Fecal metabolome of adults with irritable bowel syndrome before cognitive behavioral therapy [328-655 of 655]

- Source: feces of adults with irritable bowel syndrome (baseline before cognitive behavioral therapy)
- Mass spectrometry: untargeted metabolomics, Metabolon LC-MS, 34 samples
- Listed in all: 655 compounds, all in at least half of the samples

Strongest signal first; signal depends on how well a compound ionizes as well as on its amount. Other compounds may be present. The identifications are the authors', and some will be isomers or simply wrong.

{"Rank": 328, "Molecule": "Valylglutamine"}
{"Rank": 329, "Molecule": "Deoxymugineic acid"}
{"Rank": 330, "Molecule": "2-Methylserine"}
{"Rank": 331, "Molecule": "N-delta-Acetylornithine"}
{"Rank": 332, "Molecule": "3-(4-Hydroxyphenyl)lactic acid"}
{"Rank": 333, "Molecule": "Pseudouridine"}
{"Rank": 334, "Molecule": "beta-Cryptoxanthin"}
{"Rank": 335, "Molecule": "Sitostanol"}
{"Rank": 336, "Molecule": "Glycerol 3-phosphate"}
{"Rank": 337, "Molecule": "3-Methyladipic acid"}
{"Rank": 338, "Molecule": "3-Hydroxysuberic acid"}
{"Rank": 339, "Molecule": "Nicotinamide"}
{"Rank": 340, "Molecule": "Salicylic acid"}
{"Rank": 341, "Molecule": "3-Methyl-2-oxopentanoic acid"}
{"Rank": 342, "Molecule": "N-Carbamoylaspartic acid"}
{"Rank": 343, "Molecule": "Dopamine"}
{"Rank": 344, "Molecule": "3-Hydroxyisovaleric acid"}
{"Rank": 345, "Molecule": "2-Hydroxyisovaleric acid"}
{"Rank": 346, "Molecule": "Ribonic acid"}
{"Rank": 347, "Molecule": "5-Hydroxyhexanoic acid"}
{"Rank": 348, "Molecule": "Pterin"}
{"Rank": 349, "Molecule": "7-Ketodeoxycholic acid"}
{"Rank": 350, "Molecule": "Prolylglycine"}
{"Rank": 351, "Molecule": "3beta-Hydroxy-5-cholenoic acid"}
{"Rank": 352, "Molecule": "Salsolinol"}
{"Rank": 353, "Molecule": "Cer 42:3;O2 (tentative)"}
{"Rank": 354, "Molecule": "Tryptamine"}
{"Rank": 355, "Molecule": "Putrescine"}
{"Rank": 356, "Molecule": "Mevalonic acid"}
{"Rank": 357, "Molecule": "HexCer 18:1;O2/18:0"}
{"Rank": 358, "Molecule": "Succinylcarnitine"}
{"Rank": 359, "Molecule": "2-Hydroxybutyric acid or 2-Hydroxyisobutyric acid"}
{"Rank": 360, "Molecule": "Deoxyadenosine"}
{"Rank": 361, "Molecule": "LacCer 18:1;O2/22:0 (tentative)"}
{"Rank": 362, "Molecule": "Levulinic acid"}
{"Rank": 363, "Molecule": "Valylglycine"}
{"Rank": 364, "Molecule": "Glycodeoxycholic acid"}
{"Rank": 365, "Molecule": "N1-Methyl-2-pyridone-5-carboxamide"}
{"Rank": 366, "Molecule": "Ergosterol"}
{"Rank": 367, "Molecule": "Hydroxymethylpyrimidine"}
{"Rank": 368, "Molecule": "gamma-Glutamylglutamic acid"}
{"Rank": 369, "Molecule": "1-Methyladenine"}
{"Rank": 370, "Molecule": "Cytosine"}
{"Rank": 371, "Molecule": "Indoleacetic acid"}
{"Rank": 372, "Molecule": "Leucylglutamine (tentative)"}
{"Rank": 373, "Molecule": "N-Palmitoylserine"}
{"Rank": 374, "Molecule": "Sarcosine"}
{"Rank": 375, "Molecule": "Hydantoin-5-propionic acid"}
{"Rank": 376, "Molecule": "N-Acetylmethionine"}
{"Rank": 377, "Molecule": "N-Formylmethionine"}
{"Rank": 378, "Molecule": "N6-Methyladenosine"}
{"Rank": 379, "Molecule": "Acisoga"}
{"Rank": 380, "Molecule": "Cer 35:1;O2 (tentative)"}
{"Rank": 381, "Molecule": "PC 18:1/18:2 (tentative)"}
{"Rank": 382, "Molecule": "DG 34:3 (tentative)"}
{"Rank": 383, "Molecule": "2-Aminophenol"}
{"Rank": 384, "Molecule": "3-Carboxyadipic acid"}
{"Rank": 385, "Molecule": "MG 18:3"}
{"Rank": 386, "Molecule": "1-Methyluric acid"}
{"Rank": 387, "Molecule": "gamma-Glutamyl-epsilon-lysine"}
{"Rank": 388, "Molecule": "Phe-Gly"}
{"Rank": 389, "Molecule": "Indolepropionic acid"}
{"Rank": 390, "Molecule": "Glycochenodeoxycholic acid"}
{"Rank": 391, "Molecule": "LPE P-16:0 (tentative)"}
{"Rank": 392, "Molecule": "PC 16:0/16:0"}
{"Rank": 393, "Molecule": "Dipicolinic acid"}
{"Rank": 394, "Molecule": "Lignoceroyl ethanolamide (tentative)"}
{"Rank": 395, "Molecule": "Ectoine"}
{"Rank": 396, "Molecule": "Theanine"}
{"Rank": 397, "Molecule": "LPE 18:1"}
{"Rank": 398, "Molecule": "N-Acetyl-1-methylhistidine (tentative)"}
{"Rank": 399, "Molecule": "Undecanedioic acid"}
{"Rank": 400, "Molecule": "Pyridoxine"}
{"Rank": 401, "Molecule": "4-Hydroxycyclohexylcarboxylic acid"}
{"Rank": 402, "Molecule": "DG 18:3_18:3 (tentative)"}
{"Rank": 403, "Molecule": "LPE 18:0"}
{"Rank": 404, "Molecule": "FA 7:0"}
{"Rank": 405, "Molecule": "Pregnane steroid monosulfate (tentative)"}
{"Rank": 406, "Molecule": "Adenosine"}
{"Rank": 407, "Molecule": "CAR 20:0 (tentative)"}
{"Rank": 408, "Molecule": "5-Acetylamino-6-formylamino-3-methyluracil"}
{"Rank": 409, "Molecule": "DGDG 16:0/18:2 (tentative)"}
{"Rank": 410, "Molecule": "Hyocholic acid"}
{"Rank": 411, "Molecule": "Methyl glucopyranoside"}
{"Rank": 412, "Molecule": "N-Methylleucine"}
{"Rank": 413, "Molecule": "Galactonic acid"}
{"Rank": 414, "Molecule": "gamma-Glutamyllysine"}
{"Rank": 415, "Molecule": "Kynurenic acid"}
{"Rank": 416, "Molecule": "2-Oxoarginine (tentative)"}
{"Rank": 417, "Molecule": "Phe-Ala"}
{"Rank": 418, "Molecule": "Maleic acid"}
{"Rank": 419, "Molecule": "PC 18:2/18:2"}
{"Rank": 420, "Molecule": "LPC 18:2"}
{"Rank": 421, "Molecule": "N-Acetylphenylalanine"}
{"Rank": 422, "Molecule": "Theophylline"}
{"Rank": 423, "Molecule": "Cystine"}
{"Rank": 424, "Molecule": "myo-Inositol"}
{"Rank": 425, "Molecule": "N-Methylphenylalanine"}
{"Rank": 426, "Molecule": "DG 16:0_18:3 (tentative)"}
{"Rank": 427, "Molecule": "Ferulic acid"}
{"Rank": 428, "Molecule": "2-Oxo-1-pyrrolidinepropionic acid"}
{"Rank": 429, "Molecule": "Serotonin"}
{"Rank": 430, "Molecule": "CAR 20:3 (tentative)"}
{"Rank": 431, "Molecule": "Phenethylamine"}
{"Rank": 432, "Molecule": "Mannitol or Sorbitol"}
{"Rank": 433, "Molecule": "Phenyllactic acid"}
{"Rank": 434, "Molecule": "N6-Acetyllysine"}
{"Rank": 435, "Molecule": "Fructose"}
{"Rank": 436, "Molecule": "Cholic acid sulfate"}
{"Rank": 437, "Molecule": "Enterodiol"}
{"Rank": 438, "Molecule": "Biotin"}
{"Rank": 439, "Molecule": "Androstenediol monosulfate"}
{"Rank": 440, "Molecule": "1-Methylnicotinamide"}
{"Rank": 441, "Molecule": "FA 16:3"}
{"Rank": 442, "Molecule": "Picolinic acid"}
{"Rank": 443, "Molecule": "N-Formylphenylalanine"}
{"Rank": 444, "Molecule": "LPG 16:0 (tentative)"}
{"Rank": 445, "Molecule": "PE 16:0/18:1"}
{"Rank": 446, "Molecule": "N-Acetylalanine"}
{"Rank": 447, "Molecule": "CAR 18:2 (tentative)"}
{"Rank": 448, "Molecule": "Methylguanidine"}
{"Rank": 449, "Molecule": "Imidazolelactic acid"}
{"Rank": 450, "Molecule": "3-Ureidopropionic acid"}
{"Rank": 451, "Molecule": "2,8-Quinolinediol"}
{"Rank": 452, "Molecule": "3,4-Dihydroxybenzoic acid"}
{"Rank": 453, "Molecule": "2-Hydroxyphenylacetic acid"}
{"Rank": 454, "Molecule": "LPI 16:0"}
{"Rank": 455, "Molecule": "Isovalerylglycine"}
{"Rank": 456, "Molecule": "DGDG 18:2/18:2 (tentative)"}
{"Rank": 457, "Molecule": "Succinimide"}
{"Rank": 458, "Molecule": "Mannose"}
{"Rank": 459, "Molecule": "N1,N12-Diacetylspermine"}
{"Rank": 460, "Molecule": "3-Methyl-2-oxobutanoic acid"}
{"Rank": 461, "Molecule": "2-Hydroxydecanoic acid"}
{"Rank": 462, "Molecule": "Octadecanedioic acid"}
{"Rank": 463, "Molecule": "Erythrose"}
{"Rank": 464, "Molecule": "3-Hydroxybutyric acid"}
{"Rank": 465, "Molecule": "Leucylglycine"}
{"Rank": 466, "Molecule": "N-Acetyltyrosine"}
{"Rank": 467, "Molecule": "SPB 16:1;O2 (tentative)"}
{"Rank": 468, "Molecule": "LacCer 18:1;O2/24:1 (tentative)"}
{"Rank": 469, "Molecule": "Histamine"}
{"Rank": 470, "Molecule": "3-Hydroxypyridine"}
{"Rank": 471, "Molecule": "Caffeic acid"}
{"Rank": 472, "Molecule": "CAR 17:0 (tentative)"}
{"Rank": 473, "Molecule": "5alpha-Pregnane-3beta,20beta-diol monosulfate"}
{"Rank": 474, "Molecule": "Valerylglycine"}
{"Rank": 475, "Molecule": "MGDG 18:2/18:2 (tentative)"}
{"Rank": 476, "Molecule": "FA 12:1"}
{"Rank": 477, "Molecule": "N-Palmitoylglycine"}
{"Rank": 478, "Molecule": "Dihydroferulic acid"}
{"Rank": 479, "Molecule": "Steviol"}
{"Rank": 480, "Molecule": "CAR 3:0;DC"}
{"Rank": 481, "Molecule": "Arachidoyl ethanolamide (tentative)"}
{"Rank": 482, "Molecule": "Hexadecanedioic acid"}
{"Rank": 483, "Molecule": "p-Cresol"}
{"Rank": 484, "Molecule": "Threonylphenylalanine"}
{"Rank": 485, "Molecule": "N-Acetylglucosaminylasparagine"}
{"Rank": 486, "Molecule": "1-Pyrroline-5-carboxylic acid"}
{"Rank": 487, "Molecule": "Guanidoacetic acid"}
{"Rank": 488, "Molecule": "PC 18:0/18:1"}
{"Rank": 489, "Molecule": "6-Hydroxynicotinic acid"}
{"Rank": 490, "Molecule": "Tryptophylglycine"}
{"Rank": 491, "Molecule": "3-Methylxanthine"}
{"Rank": 492, "Molecule": "N-Acetylvaline"}
{"Rank": 493, "Molecule": "3-Hydroxysebacic acid"}
{"Rank": 494, "Molecule": "CAR 22:1 (tentative)"}
{"Rank": 495, "Molecule": "NAE 22:0 (tentative)"}
{"Rank": 496, "Molecule": "Orotidine"}
{"Rank": 497, "Molecule": "2,3-Dihydroxyisovaleric acid"}
{"Rank": 498, "Molecule": "Homocitrulline"}
{"Rank": 499, "Molecule": "CAR 22:0 (tentative)"}
{"Rank": 500, "Molecule": "12-Dehydrocholic acid"}
{"Rank": 501, "Molecule": "CAR 2:0"}
{"Rank": 502, "Molecule": "Dodecanedioic acid"}
{"Rank": 503, "Molecule": "Ribulose or Xylulose"}
{"Rank": 504, "Molecule": "Xanthosine"}
{"Rank": 505, "Molecule": "Paraxanthine"}
{"Rank": 506, "Molecule": "3-Hydroxyphenylacetic acid"}
{"Rank": 507, "Molecule": "MGDG 16:0_18:2 (tentative)"}
{"Rank": 508, "Molecule": "Cer 18:2;O2/22:0 (tentative)"}
{"Rank": 509, "Molecule": "N2,N5-Diacetylornithine"}
{"Rank": 510, "Molecule": "N-Acetyltryptophan"}
{"Rank": 511, "Molecule": "Glycocholic acid"}
{"Rank": 512, "Molecule": "gamma-Glutamylalanine"}
{"Rank": 513, "Molecule": "N-Acetyltaurine"}
{"Rank": 514, "Molecule": "PE 16:0/18:2"}
{"Rank": 515, "Molecule": "N-Acetyl-3-methylhistidine (tentative)"}
{"Rank": 516, "Molecule": "N-Acetylleucine"}
{"Rank": 517, "Molecule": "5-Methyluridine"}
{"Rank": 518, "Molecule": "Nervonic acid (tentative)"}
{"Rank": 519, "Molecule": "4-Hydroxybenzoic acid"}
{"Rank": 520, "Molecule": "6-Oxolithocholic acid"}
{"Rank": 521, "Molecule": "cis-Urocanic acid"}
{"Rank": 522, "Molecule": "Diaminopimelic acid"}
{"Rank": 523, "Molecule": "N-Formylanthranilic acid"}
{"Rank": 524, "Molecule": "Cer 40:2;O2 (tentative)"}
{"Rank": 525, "Molecule": "Maltol"}
{"Rank": 526, "Molecule": "LPE P-18:1 (tentative)"}
{"Rank": 527, "Molecule": "4-Hydroxyphenylpyruvic acid"}
{"Rank": 528, "Molecule": "5alpha-Pregnane-3beta,20alpha-diol disulfate"}
{"Rank": 529, "Molecule": "Cysteic acid"}
{"Rank": 530, "Molecule": "CAR 24:0 (tentative)"}
{"Rank": 531, "Molecule": "LPS 18:0 (tentative)"}
{"Rank": 532, "Molecule": "m-Tyramine"}
{"Rank": 533, "Molecule": "Indolelactic acid"}
{"Rank": 534, "Molecule": "Palmitoylcholine"}
{"Rank": 535, "Molecule": "5'-Methylthioadenosine"}
{"Rank": 536, "Molecule": "Pregnenolone sulfate"}
{"Rank": 537, "Molecule": "Dimethylmalonic acid"}
{"Rank": 538, "Molecule": "Daidzein"}
{"Rank": 539, "Molecule": "N-Acetylcitrulline"}
{"Rank": 540, "Molecule": "N-Acetylisoleucine"}
{"Rank": 541, "Molecule": "7-Methylxanthine"}
{"Rank": 542, "Molecule": "N-Monomethylarginine"}
{"Rank": 543, "Molecule": "Dihydroorotic acid"}
{"Rank": 544, "Molecule": "Glycerophosphoinositol (tentative)"}
{"Rank": 545, "Molecule": "N-Carbamoylalanine"}
{"Rank": 546, "Molecule": "13-HOTrE"}
{"Rank": 547, "Molecule": "Histidylalanine"}
{"Rank": 548, "Molecule": "Pristanic acid"}
{"Rank": 549, "Molecule": "2,3-Dihydroxy-2-methylbutyric acid"}
{"Rank": 550, "Molecule": "1,3-Dimethyluric acid"}
{"Rank": 551, "Molecule": "6-Oxopiperidine-2-carboxylic acid"}
{"Rank": 552, "Molecule": "DG 16:1_18:2 (tentative)"}
{"Rank": 553, "Molecule": "Thioproline"}
{"Rank": 554, "Molecule": "Pantetheine"}
{"Rank": 555, "Molecule": "gamma-Glutamyltyrosine"}
{"Rank": 556, "Molecule": "dCMP"}
{"Rank": 557, "Molecule": "3-Hydroxydodecanoic acid"}
{"Rank": 558, "Molecule": "2-Hydroxylauric acid"}
{"Rank": 559, "Molecule": "CAR 16:1 (tentative)"}
{"Rank": 560, "Molecule": "Tyrosol"}
{"Rank": 561, "Molecule": "Cysteinylglycine"}
{"Rank": 562, "Molecule": "Glycerophosphoserine (tentative)"}
{"Rank": 563, "Molecule": "4-Methyl-5-thiazoleethanol"}
{"Rank": 564, "Molecule": "alpha-Methylornithine"}
{"Rank": 565, "Molecule": "4-Hydroxycinnamic acid"}
{"Rank": 566, "Molecule": "Lys-Leu"}
{"Rank": 567, "Molecule": "LPI 18:0"}
{"Rank": 568, "Molecule": "Biliverdin"}
{"Rank": 569, "Molecule": "Saccharopine"}
{"Rank": 570, "Molecule": "S-Sulfocysteine"}
{"Rank": 571, "Molecule": "5alpha-Androstane-3alpha,17beta-diol disulfate"}
{"Rank": 572, "Molecule": "Androsterone sulfate"}
{"Rank": 573, "Molecule": "2-Hydroxyisocaproic acid"}
{"Rank": 574, "Molecule": "DG 18:2_20:4 (tentative)"}
{"Rank": 575, "Molecule": "TMP"}
{"Rank": 576, "Molecule": "2',3'-Cyclic UMP"}
{"Rank": 577, "Molecule": "PC 16:0/20:4"}
{"Rank": 578, "Molecule": "gamma-Glutamylmethionine"}
{"Rank": 579, "Molecule": "Phenylpyruvic acid"}
{"Rank": 580, "Molecule": "LPE 18:2 (tentative)"}
{"Rank": 581, "Molecule": "8-Hydroxyoctanoic acid"}
{"Rank": 582, "Molecule": "Tetrahydrocortisone"}
{"Rank": 583, "Molecule": "N-Acetylcysteine"}
{"Rank": 584, "Molecule": "N-Propionylalanine"}
{"Rank": 585, "Molecule": "Vanillic acid"}
{"Rank": 586, "Molecule": "2-Hydroxy-3-methylvaleric acid"}
{"Rank": 587, "Molecule": "Agmatine"}
{"Rank": 588, "Molecule": "5alpha-Pregnane-3beta,20alpha-diol monosulfate"}
{"Rank": 589, "Molecule": "Tyrosylglycine"}
{"Rank": 590, "Molecule": "CAR 24:1 (tentative)"}
{"Rank": 591, "Molecule": "Kynurenine"}
{"Rank": 592, "Molecule": "1-Methyladenosine"}
{"Rank": 593, "Molecule": "N6-Carboxyethyllysine"}
{"Rank": 594, "Molecule": "Isobutyrylglycine"}
{"Rank": 595, "Molecule": "8-Hydroxyguanine"}
{"Rank": 596, "Molecule": "FAHFA 16:0/18:0;O"}
{"Rank": 597, "Molecule": "CAR 26:0 (tentative)"}
{"Rank": 598, "Molecule": "Glycolithocholic acid sulfate (tentative)"}
{"Rank": 599, "Molecule": "Sucrose"}
{"Rank": 600, "Molecule": "allo-Threonine"}
{"Rank": 601, "Molecule": "5alpha-Androstane-3beta,17beta-diol disulfate"}
{"Rank": 602, "Molecule": "N-Acetylthreonine"}
{"Rank": 603, "Molecule": "Saccharin"}
{"Rank": 604, "Molecule": "N-Propionylmethionine"}
{"Rank": 605, "Molecule": "dAMP"}
{"Rank": 606, "Molecule": "gamma-CEHC"}
{"Rank": 607, "Molecule": "Indole"}
{"Rank": 608, "Molecule": "2,4,6-Trihydroxybenzoic acid"}
{"Rank": 609, "Molecule": "O-Sulfotyrosine"}
{"Rank": 610, "Molecule": "Feruloylputrescine"}
{"Rank": 611, "Molecule": "4-Hydroxyglutamic acid"}
{"Rank": 612, "Molecule": "DGDG 18:2/18:3 (tentative)"}
{"Rank": 613, "Molecule": "3beta-Hydroxy-5-cholestenoic acid"}
{"Rank": 614, "Molecule": "N-Acetylglycine"}
{"Rank": 615, "Molecule": "Butyrylglutamine or Isobutyrylglutamine"}
{"Rank": 616, "Molecule": "N-Carbamoylglutamic acid"}
{"Rank": 617, "Molecule": "Allantoin"}
{"Rank": 618, "Molecule": "gamma-Glutamylisoleucine (tentative)"}
{"Rank": 619, "Molecule": "MGDG 18:3/18:3 (tentative)"}
{"Rank": 620, "Molecule": "Cysteinesulfinic acid"}
{"Rank": 621, "Molecule": "Tartaric acid"}
{"Rank": 622, "Molecule": "CAR 12:0"}
{"Rank": 623, "Molecule": "Taurocholic acid"}
{"Rank": 624, "Molecule": "LPG 18:0"}
{"Rank": 625, "Molecule": "Indole-3-carboxylic acid"}
{"Rank": 626, "Molecule": "MGDG 18:2/18:3 (tentative)"}
{"Rank": 627, "Molecule": "Arabitol or Xylitol"}
{"Rank": 628, "Molecule": "Glycocholenic acid sulfate (tentative)"}
{"Rank": 629, "Molecule": "5alpha-Androstane-3alpha,17alpha-diol disulfate"}
{"Rank": 630, "Molecule": "5alpha-Androstan-3alpha,17alpha-diol monosulfate"}
{"Rank": 631, "Molecule": "Carnosine"}
{"Rank": 632, "Molecule": "4-Oxoretinoic acid"}
{"Rank": 633, "Molecule": "N-Carbamoylsarcosine"}
{"Rank": 634, "Molecule": "Epiandrosterone sulfate"}
{"Rank": 635, "Molecule": "5alpha-Androstane-3alpha,17beta-diol monosulfate"}
{"Rank": 636, "Molecule": "AMP"}
{"Rank": 637, "Molecule": "Maltotriose"}
{"Rank": 638, "Molecule": "Glycoursodeoxycholic acid"}
{"Rank": 639, "Molecule": "Lactobionic acid"}
{"Rank": 640, "Molecule": "4-Methylcatechol sulfate"}
{"Rank": 641, "Molecule": "Heme"}
{"Rank": 642, "Molecule": "DGDG 16:0/18:3"}
{"Rank": 643, "Molecule": "3-Hydroxydecanoic acid"}
{"Rank": 644, "Molecule": "1-Methyl-beta-carboline-3-carboxylic acid"}
{"Rank": 645, "Molecule": "Valine betaine"}
{"Rank": 646, "Molecule": "4-Acetamidobenzoic acid"}
{"Rank": 647, "Molecule": "3-Methyluric acid (tentative)"}
{"Rank": 648, "Molecule": "gamma-Glutamylphenylalanine"}
{"Rank": 649, "Molecule": "Propionylglycine"}
{"Rank": 650, "Molecule": "Ribitol"}
{"Rank": 651, "Molecule": "Quinolinic acid"}
{"Rank": 652, "Molecule": "FMN"}
{"Rank": 653, "Molecule": "S-Methylcysteine"}
{"Rank": 654, "Molecule": "Phenol sulfate"}
{"Rank": 655, "Molecule": "2'-O-Methyluridine"}